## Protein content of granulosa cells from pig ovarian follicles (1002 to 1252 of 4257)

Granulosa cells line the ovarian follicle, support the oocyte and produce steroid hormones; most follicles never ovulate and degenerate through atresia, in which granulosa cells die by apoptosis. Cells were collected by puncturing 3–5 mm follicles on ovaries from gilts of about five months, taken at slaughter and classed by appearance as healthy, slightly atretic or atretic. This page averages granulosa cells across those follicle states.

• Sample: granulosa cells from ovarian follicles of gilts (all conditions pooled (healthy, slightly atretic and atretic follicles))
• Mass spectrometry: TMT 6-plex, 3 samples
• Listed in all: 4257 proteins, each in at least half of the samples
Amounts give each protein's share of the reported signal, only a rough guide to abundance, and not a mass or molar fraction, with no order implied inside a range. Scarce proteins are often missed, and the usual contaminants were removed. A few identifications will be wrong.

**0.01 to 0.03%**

| gene | protein name |
| --- | --- |
| ABCE1 | Uncharacterized protein |
| ACAA2 | Acetyl-Coenzyme A acyltransferase 2 |
| ACAD9 | Uncharacterized protein |
| ACTL6A | Uncharacterized protein |
| ACTR3 | Uncharacterized protein |
| ADNP | Activity-dependent neuroprotector |
| ADSS2 | Adenylosuccinate synthetase isozyme 2 |
| ANKRD17 | Uncharacterized protein |
| AOX1 | Uncharacterized protein |
| ApoN | Ovarian and testicular apolipoprotein N |
| appl2 | DCC-interacting protein 13-beta |
| APRT | Uncharacterized protein |
| ATG7 | Uncharacterized protein |
| ATP13A1 | Cation-transporting ATPase |
| ATP1B3 | Sodium/potassium-transporting ATPase subunit beta |
| ATP6V0A1 | V-type proton ATPase subunit a |
| BAG6 | Large proline-rich protein BAG6 |
| BCAM | Uncharacterized protein |
| BTAF1 | Uncharacterized protein |
| C4A | Uncharacterized protein |
| C4BPA | Uncharacterized protein |
| C9 | Uncharacterized protein |
| CAP1 | Adenylyl cyclase-associated protein |
| CARS | Uncharacterized protein |
| CD2BP2 | Uncharacterized protein |
| CD58 | CD58 molecule |
| CDC42BPB | Uncharacterized protein |
| CDC73 | Parafibromin |
| CENPV | Centromere protein V |
| CETN2 | Uncharacterized protein |
| CHD8 | Uncharacterized protein |
| CHERP | Uncharacterized protein |
| CHMP2B | Uncharacterized protein |
| CLASP1 | CLIP-associating protein 1 |
| CMPK1 | UMP-CMP kinase |
| COPS7A | Uncharacterized protein |
| COX6B | Cytochrome c oxidase subunit 6B1 |
| CSTF2T | Uncharacterized protein |
| CTCF | Uncharacterized protein |
| CTNNB1 | Beta-catenin |
| CYFIP2 | Uncharacterized protein |
| DAAM1 | Uncharacterized protein |
| DDX42 | Uncharacterized protein |
| DDX6 | DEAD (Asp-Glu-Ala-Asp) box helicase 6 |
| DHFR | Dihydrofolate reductase |
| DIAPH1 | Uncharacterized protein |
| DNAJA3 | Uncharacterized protein |
| DYNC1I2 | Uncharacterized protein |
| EDC4 | Uncharacterized protein |
| EIF2S2 | Uncharacterized protein |
| EIF3E | Eukaryotic translation initiation factor 3 subunit E |
| EIF3L | Eukaryotic translation initiation factor 3 subunit L |
| EIF6 | Eukaryotic translation initiation factor 6 |
| ENO3 | Beta-enolase |
| ENTPD1 | Ectonucleoside triphosphate diphosphohydrolase 1 |
| ERLIN1 | ER lipid raft-associated 1 |
| EXOSC10 | Uncharacterized protein |
| F1RIY4 | Uncharacterized protein |
| F1SIB5 | Uncharacterized protein |
| F1SLI6 | Uncharacterized protein |
| F1SQM6 | Uncharacterized protein |
| F1SU36 | Uncharacterized protein |
| FAF2 | Uncharacterized protein |
| FAHD2A | Uncharacterized protein |
| FAM162A | Uncharacterized protein |
| FDPS | Farnesyl diphosphate synthase |
| FOXL2 | Forkhead box protein L2 |
| GARS | Glycine--tRNA ligase |
| GATAD2A | Uncharacterized protein |
| GJA1 | Gap junction alpha-1 protein |
| GLOD4 | Uncharacterized protein |
| GNA11 | Guanine nucleotide-binding protein subunit alpha-11 |
| GRB14 | Uncharacterized protein |
| GRPEL1 | GrpE protein homolog |
| GSTK1 | Glutathione S-transferase kappa 1 |
| GSTP1 | Glutathione S-transferase P |
| GTF3C1 | Uncharacterized protein |
| GTF3C3 | Uncharacterized protein |
| H1FX | Uncharacterized protein |
| HDAC2 | Histone deacetylase |
| HEXA | Beta-hexosaminidase |
| HMGN2 | Non-histone chromosomal protein HMG-17 |
| HNRNPH2 | Uncharacterized protein |
| HNRNPH3 | Uncharacterized protein |
| I3LB90 | Uncharacterized protein |
| I3LKA7 | Uncharacterized protein |
| I3LTH5 | Uncharacterized protein |
| IGF1R | Tyrosine-protein kinase receptor |
| ILVBL | Uncharacterized protein |
| INHBA | Inhibin beta A chain |
| INTS1 | Uncharacterized protein |
| INTS3 | Uncharacterized protein |
| ITIH1 | Inter-alpha-trypsin inhibitor heavy chain H1 |
| IVD | Uncharacterized protein |
| KDSR | Uncharacterized protein |
| KIF4A | Uncharacterized protein |
| KLC1 | Uncharacterized protein |
| KYAT3 | Uncharacterized protein |
| LANCL2 | Uncharacterized protein |
| LARP1 | Uncharacterized protein |
| LEO1 | Uncharacterized protein |
| LIG1 | DNA ligase |
| LIG3 | DNA ligase |
| LIMS1 | Uncharacterized protein |
| LOC100154396 | Uncharacterized protein |
| LOC100157289 | MIA SH3 domain ER export factor 2 |
| LOC100511312 | Transmembrane emp24 domain-containing protein 9 |
| LOC100518470 | Uncharacterized protein |
| LOC100525869 | Uncharacterized protein |
| LOC100526035 | Hepatoma-derived growth factor-related protein 2 |
| LOC100624058 | Peptidase, mitochondrial processing subunit beta |
| LOC100627936 | non-specific serine/threonine protein kinase |
| LOC100739149 | Isoleucine--tRNA ligase, cytoplasmic |
| LOC102162202 | Histone H2B |
| LOC102165520 | Uncharacterized protein |
| LOC106504190 | Twinfilin |
| LTA4H | Leukotriene A(4) hydrolase |
| LUC7L | Uncharacterized protein |
| LUC7L3 | Uncharacterized protein |
| MAGED2 | Uncharacterized protein |
| MAP2 | Microtubule-associated protein |
| MAP4K4 | Uncharacterized protein |
| MAPRE1 | Microtubule-associated protein RP/EB family member 1 |
| MBD1 | Uncharacterized protein |
| MECP2 | Uncharacterized protein |
| MECR | Uncharacterized protein |
| MGST1 | Microsomal glutathione S-transferase 1 |
| MKI67 | Uncharacterized protein |
| MNDA | Myeloid cell nuclear differentiation antigen |
| MTA2 | Uncharacterized protein |
| NCEH1 | Uncharacterized protein |
| NDRG2 | Uncharacterized protein |
| NDUFA4 | Mitochondrial NDUFA4 |
| NDUFA9 | Uncharacterized protein |
| NDUFS5 | Uncharacterized protein |
| NELFCD | Negative elongation factor D |
| NFS1 | Nitrogen fixation 1-like protein |
| NHLRC2 | Uncharacterized protein |
| NME2 | Nucleoside diphosphate kinase B |
| NPLOC4 | Uncharacterized protein |
| NQO1 | Uncharacterized protein |
| NTPCR | Uncharacterized protein |
| NUCB2 | Uncharacterized protein |
| NUP188 | Uncharacterized protein |
| NUTF2 | Uncharacterized protein |
| OSBPL8 | Oxysterol-binding protein |
| PBDC1 | Uncharacterized protein |
| PCNP | Uncharacterized protein |
| PGLS | Uncharacterized protein |
| PHF2 | Uncharacterized protein |
| PHGDH | D-3-phosphoglycerate dehydrogenase |
| PODN | Uncharacterized protein |
| POLR2C | Uncharacterized protein |
| PPID | Uncharacterized protein |
| PPIL3 | Peptidyl-prolyl cis-trans isomerase |
| PPP2R1B | Serine/threonine-protein phosphatase 2A 65 kDa regulatory subunit A beta isoform |
| PPP2R2A | Serine/threonine-protein phosphatase 2A 55 kDa regulatory subunit B alpha isoform |
| PPWD1 | Peptidylprolyl isomerase domain and WD repeat-containing 1 |
| PRCP | Uncharacterized protein |
| PRDX6 | Peroxiredoxin-6 |
| PRKRA | Uncharacterized protein |
| PRPF4 | Uncharacterized protein |
| PSMA1 | Proteasome subunit alpha type |
| PSMA6 | Proteasome subunit alpha type |
| PSMD4 | Proteasome 26S subunit non-ATPase 4 |
| PSMD6 | 26S proteasome non-ATPase regulatory subunit 6 |
| PUF60 | Uncharacterized protein |
| PYGL | Alpha-1,4 glucan phosphorylase |
| RAB10 | Uncharacterized protein |
| RAB11FIP5 | Uncharacterized protein |
| RAB22A | RAB22A, member RAS oncogene family |
| RAB23 | Uncharacterized protein |
| RAB2B | Uncharacterized protein |
| RAB35 | Uncharacterized protein |
| RAB5B | Uncharacterized protein |
| RAB5C | Uncharacterized protein |
| RAPGEF2 | Uncharacterized protein |
| RBM17 | Uncharacterized protein |
| RBM25 | Uncharacterized protein |
| RBP1 | Uncharacterized protein |
| RETSAT | All-trans-retinol 13,14-reductase |
| RFC2 | Uncharacterized protein |
| RFC5 | Uncharacterized protein |
| RFX1 | Uncharacterized protein |
| RHOC | Uncharacterized protein |
| RPL19 | Ribosomal protein L19 |
| RPS10 | Uncharacterized protein |
| RPS15 | Small ribosomal subunit protein uS19 |
| RPS23 | Small ribosomal subunit protein uS12 |
| RPS24 | 40S ribosomal protein S24 |
| RPSA | Small ribosomal subunit protein uS2 |
| RSL1D1 | Uncharacterized protein |
| SAE1 | Uncharacterized protein |
| SARS | Serine--tRNA ligase, cytoplasmic |
| SAT2 | Thialysine N-epsilon-acetyltransferase |
| SBDS | Uncharacterized protein |
| SDCBP | Uncharacterized protein |
| SDF2 | Uncharacterized protein |
| SEC23IP | SEC23-interacting protein |
| SELENOF | Selenoprotein F |
| SEPT7 | Septin |
| SETD1A | Uncharacterized protein |
| SETSIP | Uncharacterized protein |
| SF3B6 | Uncharacterized protein |
| SFRS11 | Splicing factor, arginine/serine-rich 11 |
| SFXN1 | Sideroflexin-1 |
| SGTA | Uncharacterized protein |
| SH3GL1 | Uncharacterized protein |
| SLC25A11 | Mitochondrial 2-oxoglutarate/malate carrier protein |
| SLC3A2 | Uncharacterized protein |
| SLIRP | Uncharacterized protein |
| SMAD3 | Mothers against decapentaplegic homolog 3 |
| SMARCB1 | Uncharacterized protein |
| SMARCD3 | Uncharacterized protein |
| SNW1 | Uncharacterized protein |
| SNX12 | Uncharacterized protein |
| SNX5 | Sorting nexin |
| SOD2 | Superoxide dismutase [Mn], mitochondrial |
| STAG2 | Uncharacterized protein |
| SUB1 | Uncharacterized protein |
| SUCLA2 | Succinate--CoA ligase [ADP-forming] subunit beta, mitochondrial |
| SUGT1 | Uncharacterized protein |
| SUMF2 | Uncharacterized protein |
| TAOK1 | Uncharacterized protein |
| TARDBP | Uncharacterized protein |
| TCEB3 | Elongin-A |
| TCOF1 | Uncharacterized protein |
| TERF2 | Uncharacterized protein |
| TES | Testin |
| TFRC | Transferrin receptor protein 1 |
| THOC2 | Uncharacterized protein |
| THOP1 | Thimet oligopeptidase |
| TMEM43 | Uncharacterized protein |
| TRIM33 | Uncharacterized protein |
| TRRAP | Uncharacterized protein |
| TXNDC12 | Uncharacterized protein |
| U2AF1 | Splicing factor U2AF 35 kDa subunit |
| U2SURP | Uncharacterized protein |
| UBA2 | THIF-type NAD/FAD binding fold domain-containing protein |
| UBE2I | SUMO-conjugating enzyme |
| UBE2L3 | Ubiquitin-conjugating enzyme E2L 3 |
| UBE3A | Uncharacterized protein |
| USO1 | Uncharacterized protein |
| VAT1 | Uncharacterized protein |
| VDAC3 | Non-selective voltage-gated ion channel VDAC3 |
| WDR61 | Superkiller complex protein 8 |
| XRCC5 | Uncharacterized protein |
| XRCC6 | Uncharacterized protein |
| ZC3HC1 | Uncharacterized protein |
| ZKSCAN1 | Uncharacterized protein |
| ZNF451 | Uncharacterized protein |